Arabidopsis thaliana ASN2 (Asparagine synthetase [glutamine-hydrolyzing] 2) [Q9LV77]

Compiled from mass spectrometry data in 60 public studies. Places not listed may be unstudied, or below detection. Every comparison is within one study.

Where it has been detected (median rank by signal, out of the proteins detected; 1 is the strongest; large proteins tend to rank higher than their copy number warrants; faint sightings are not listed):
- shoot — no. 580 of 4400 (5 studies, 220 to 2700)
- whole plant — no. 600 of 4600 (5 studies, 160 to 2600)
- seedling (Arabidopsis thaliana with Actinacidiphila cocklensis) — no. 480 of 2400 (1 study)
- rosette — no. 510 of 2500 (5 studies, 230 to 1000)
- seedling — no. 640 of 3800 (19 studies, middle half 470 to 1000)
- seedling (Arabidopsis thaliana with Actinacidiphila bryophytorum) — no. 540 of 2400 (1 study)
- leaf — no. 630 of 2600 (14 studies, middle half 540 to 760)
- cultured cells — no. 1000 of 3500 (3 studies, 950 to 3600)
- root — no. 1600 of 6200 (4 studies, 1200 to 1800)
- mature pollen — no. 1400 of 3700 (1 study)
- cell suspension culture — no. 1700 of 4800 (1 study)
- seed — no. 2400 of 7800 (1 study)

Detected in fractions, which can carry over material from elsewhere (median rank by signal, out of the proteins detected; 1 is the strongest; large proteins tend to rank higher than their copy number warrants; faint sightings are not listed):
- cotyledon, soluble fraction — no. 370 of 1800 (1 study)
- leaf, membranes — no. 510 of 2600 (1 study)
- cell suspension culture, soluble fraction — no. 1400 of 6000 (1 study)
- seed, polysomes — no. 1600 of 6400 (1 study)

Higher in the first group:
- simultaneous copper and iron deficiency vs control — rosette leaves of hydroponically grown Arabidopsis thaliana Col-0 plants — 1.6x (n=4)
- 24 h white light vs 0 h (etiolated) — whole seedlings of Arabidopsis thaliana Col-0 grown 3 days in the dark — 2x (n=3)
- 48 h white light vs 0 h (etiolated) — whole seedlings of Arabidopsis thaliana Col-0 grown 3 days in the dark — 3x (n=3)
- 72 h white light vs 0 h (etiolated) — whole seedlings of Arabidopsis thaliana Col-0 grown 3 days in the dark — 3.9x (n=3)
- 96 h white light vs 0 h (etiolated) — whole seedlings of Arabidopsis thaliana Col-0 grown 3 days in the dark — 5.4x (n=3)
- rof1 rof2 double mutant vs wild type, both at 22 °C — rof1 rof2 double mutant Arabidopsis thaliana seedlings vs wild-type Arabidopsis thaliana seedlings — 1.7x (n=3)

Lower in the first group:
- combined high light and chilling stress (72 h) vs control conditions, in Col-0 — rosette leaves of Arabidopsis thaliana Col-0 plants — 1.6x (n=3)
- pNHP1 line vs wild type — leaves of 28-day-old Arabidopsis thaliana plants — 2.2x (n=3)
- pNHP2 line vs wild type — leaves of 28-day-old Arabidopsis thaliana plants — 2.2x (n=3)
- lincomycin vs untreated, in Col-0 — 6-day-old Arabidopsis thaliana Col-0 seedlings — 2.4x (n=3)
- lincomycin vs untreated, in gun1-102 mutant — 6-day-old Arabidopsis thaliana gun1-102 mutant seedlings — 1.5x (n=3)
- carbon starvation vs control with carbon — Arabidopsis thaliana Col-0 plants — 1.8x (n=4)
- nitrogen starvation vs control with nitrogen — Arabidopsis thaliana Col-0 plants — 3.7x (n=4)
- nitrogen starvation vs control with nitrogen, in atg5 knockout — Arabidopsis thaliana plants — 3.7x (n=4)
- nitrogen starvation vs control with nitrogen, in atg7 knockout — Arabidopsis thaliana plants — 4.2x (n=4)
- nitrogen starvation vs control with nitrogen, in atg8 nine-gene mutant — Arabidopsis thaliana plants — 3.1x (n=4)

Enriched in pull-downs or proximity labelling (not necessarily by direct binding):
- EDS1-YFP pull-down vs TRB1-GFP pull-down — anti-GFP pull-downs from nuclei-enriched leaf fractions of Arabidopsis thaliana plants infiltrated with Pseudomonas syringae pv. tomato DC3000 avrRps4 — 3.4x (n=4)

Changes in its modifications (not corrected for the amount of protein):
- K251 ubiquitination (K-ε-GG) (Q9LV77): dexamethasone (10 µM, 6 h, VND7 induction) vs mock, in VND7-VP16-GR line — 10-day-old Arabidopsis thaliana seedlings — 1.8x lower (n=4)
- K504 ubiquitination (K-ε-GG) (Q9LV77): dexamethasone (10 µM, 6 h, VND7 induction) vs mock, in VND7-VP16-GR line — 10-day-old Arabidopsis thaliana seedlings — 2.8x lower (n=4)